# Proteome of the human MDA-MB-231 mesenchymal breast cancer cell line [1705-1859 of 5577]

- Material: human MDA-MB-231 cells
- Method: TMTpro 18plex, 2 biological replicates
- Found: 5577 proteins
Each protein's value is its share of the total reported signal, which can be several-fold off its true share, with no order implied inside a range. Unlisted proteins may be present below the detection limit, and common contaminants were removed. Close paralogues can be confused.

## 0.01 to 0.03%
- ACOT9 Acyl-coenzyme A thioesterase 9, mitochondrial
- ACOX1 Peroxisomal acyl-coenzyme A oxidase 1
- ACTA1 Actin, alpha skeletal muscle
- ACTR8 Actin-related protein 8
- AFG2A ATPase family gene 2 protein homolog A
- AGK Acylglycerol kinase, mitochondrial
- AK6 Adenylate kinase isoenzyme 6
- AKAP8 A-kinase anchor protein 8
- ANAPC4 Anaphase-promoting complex subunit 4
- ANAPC5 Anaphase-promoting complex subunit 5
- ANKRD28 Serine/threonine-protein phosphatase 6 regulatory ankyrin repeat subunit A
- ARFGAP1 ADP-ribosylation factor GTPase-activating protein 1
- ARFGEF1 Brefeldin A-inhibited guanine nucleotide-exchange protein 1
- ARL2 ADP-ribosylation factor-like protein 2
- ASAP1 Arf-GAP with SH3 domain, ANK repeat and PH domain-containing protein 1
- ATP1B3 Sodium/potassium-transporting ATPase subunit beta-3
- ATP6V1E1 V-type proton ATPase subunit E 1
- ATXN2L Ataxin-2-like protein
- BANF1 Barrier-to-autointegration factor
- BCLAF1 Bcl-2-associated transcription factor 1
- BID BH3-interacting domain death agonist
- CALM3 Calmodulin-3
- CAP2 Adenylyl cyclase-associated protein 2
- CAVIN3 Caveolae-associated protein 3
- CCNH Cyclin-H
- CDC73 Parafibromin
- CDK6 Cyclin-dependent kinase 6
- CHUK Inhibitor of nuclear factor kappa-B kinase subunit alpha
- CNBP CCHC-type zinc finger nucleic acid binding protein
- CNN2 Calponin-2
- COG2 Conserved oligomeric Golgi complex subunit 2
- COPS6 COP9 signalosome complex subunit 6
- CORO7 Coronin-7
- COTL1 Coactosin-like protein
- COX5B Cytochrome c oxidase subunit 5B, mitochondrial
- CRK Adapter molecule crk
- CSNK1A1 Casein kinase I isoform alpha
- CTDSPL2 CTD small phosphatase-like protein 2
- CWC22 Pre-mRNA-splicing factor CWC22 homolog
- CYB5R1 NADH-cytochrome b5 reductase 1
- CYP51A1 Lanosterol 14-alpha demethylase
- DAP3 Small ribosomal subunit protein mS29
- DARS2 Aspartate--tRNA ligase, mitochondrial
- DDX20 Probable ATP-dependent RNA helicase DDX20
- DDX39B Spliceosome RNA helicase DDX39B
- DNAJC11 DnaJ homolog subfamily C member 11
- DNAJC7 DnaJ homolog subfamily C member 7
- DNAJC8 DnaJ homolog subfamily C member 8
- DOCK5 Dedicator of cytokinesis protein 5
- DRAP1 Dr1-associated corepressor
- DYNC1I2 Cytoplasmic dynein 1 intermediate chain 2
- EIF2B3 Translation initiation factor eIF2B subunit gamma
- EIF2B4 Translation initiation factor eIF2B subunit delta
- EPS15 Epidermal growth factor receptor substrate 15
- ERC1 ELKS/Rab6-interacting/CAST family member 1
- EXOC3 Exocyst complex component 3
- EXOSC6 Exosome complex component MTR3
- FAHD1 Oxaloacetate tautomerase FAHD1, mitochondrial
- FARSA Phenylalanine--tRNA ligase alpha subunit
- FUBP1 Far upstream element-binding protein 1
- GFM2 Ribosome-releasing factor 2, mitochondrial
- GLYR1 Cytokine-like nuclear factor N-PAC
- GNA11 Guanine nucleotide-binding protein subunit alpha-11
- GRHPR Glyoxylate reductase/hydroxypyruvate reductase
- H2BC1 Histone H2B type 1-A
- HLTF Helicase-like transcription factor
- HSPBP1 Hsp70-binding protein 1
- IFI35 Interferon-induced 35 kDa protein
- IMPA1 Inositol monophosphatase 1
- LARP4B La-related protein 4B
- LAS1L Ribosomal biogenesis protein LAS1L
- LIG4 DNA ligase 4
- LPCAT1 Lysophosphatidylcholine acyltransferase 1
- LRRC47 Leucine-rich repeat-containing protein 47
- LTN1 E3 ubiquitin-protein ligase listerin
- MFN1 Mitofusin-1
- MFSD10 Major facilitator superfamily domain-containing protein 10
- MMTAG2 Multiple myeloma tumor-associated protein 2
- MON1B Vacuolar fusion protein MON1 homolog B
- MRPS22 Small ribosomal subunit protein mS22
- MTMR12 Myotubularin-related protein 12
- MYCBP2 E3 ubiquitin-protein ligase MYCBP2
- NAA35 N-alpha-acetyltransferase 35, NatC auxiliary subunit
- NANS N-acetylneuraminate-9-phosphate synthase
- NAP1L4 Nucleosome assembly protein 1-like 4
- NOA1 Nitric oxide-associated protein 1
- NRBP1 Nuclear receptor-binding protein
- NUCB1 Nucleobindin-1
- PAFAH1B3 Platelet-activating factor acetylhydrolase IB subunit alpha1
- PAK1IP1 p21-activated protein kinase-interacting protein 1
- PANK4 4'-phosphopantetheine phosphatase
- PCNP PEST proteolytic signal-containing nuclear protein
- PDCD10 Programmed cell death protein 10
- PDK3 [Pyruvate dehydrogenase (acetyl-transferring)] kinase isozyme 3, mitochondrial
- PFDN1 Prefoldin subunit 1
- PGM3 Phosphoacetylglucosamine mutase
- PGRMC1 Membrane-associated progesterone receptor component 1
- PHLDA1 Pleckstrin homology-like domain family A member 1
- PPAT Amidophosphoribosyltransferase
- PPCS Phosphopantothenate--cysteine ligase
- PPIL4 Peptidyl-prolyl cis-trans isomerase-like 4
- PPP1R13L RelA-associated inhibitor
- PPP4R1 Serine/threonine-protein phosphatase 4 regulatory subunit 1
- PRIM1 DNA primase small subunit
- PRPS1 Ribose-phosphate pyrophosphokinase 1
- PSMA5 Proteasome subunit alpha type-5
- RAB34 Ras-related protein Rab-34
- RAB6A Ras-related protein Rab-6A
- RAPGEF6 Rap guanine nucleotide exchange factor 6
- RBBP4 Histone-binding protein RBBP4
- RBM15 RNA-binding protein 15
- RCOR1 REST corepressor 1
- RNF20 E3 ubiquitin-protein ligase BRE1A
- RPIA Ribose-5-phosphate isomerase
- RPL27A Large ribosomal subunit protein uL15
- RPRD1B Regulation of nuclear pre-mRNA domain-containing protein 1B
- RPS14 Small ribosomal subunit protein uS11
- RSU1 Ras suppressor protein 1
- RTF2 Replication termination factor 2
- RUFY2 RUN and FYVE domain-containing protein 2
- SCYL1 N-terminal kinase-like protein
- SEC22B Vesicle-trafficking protein SEC22b
- SKIC8 Superkiller complex protein 8
- SMG5 Nonsense-mediated mRNA decay factor SMG5
- SMN1 Survival motor neuron protein
- SNX9 Sorting nexin-9
- SPG7 Mitochondrial inner membrane m-AAA protease component paraplegin
- SRI Sorcin
- SRP14 Signal recognition particle 14 kDa protein
- SRSF3 Serine/arginine-rich splicing factor 3
- STOML2 Stomatin-like protein 2, mitochondrial
- STXBP2 Syntaxin-binding protein 2
- TANC1 Protein TANC1
- TECR Very-long-chain enoyl-CoA reductase
- TES Testin
- TIPRL TIP41-like protein
- TMA16 Translation machinery-associated protein 16
- TMTC3 Protein O-mannosyl-transferase TMTC3
- TNPO3 Transportin-3
- TOE1 Target of EGR1 protein 1
- TOR1AIP1 Torsin-1A-interacting protein 1
- TRA2B Transformer-2 protein homolog beta
- TRAPPC6B Trafficking protein particle complex subunit 6B
- TTLL12 Tubulin--tyrosine ligase-like protein 12
- TXNDC17 Thioredoxin domain-containing protein 17
- UBA3 NEDD8-activating enzyme E1 catalytic subunit
- UBE3B Ubiquitin-protein ligase E3B
- UBE4A Ubiquitin conjugation factor E4 A
- USP19 Ubiquitin carboxyl-terminal hydrolase 19
- USP8 Ubiquitin carboxyl-terminal hydrolase 8
- VIPAS39 Spermatogenesis-defective protein 39 homolog
- VPS13A Intermembrane lipid transfer protein VPS13A
- VPS25 Vacuolar protein-sorting-associated protein 25
- VPS4B Vacuolar protein sorting-associated protein 4B
- VPS51 Vacuolar protein sorting-associated protein 51 homolog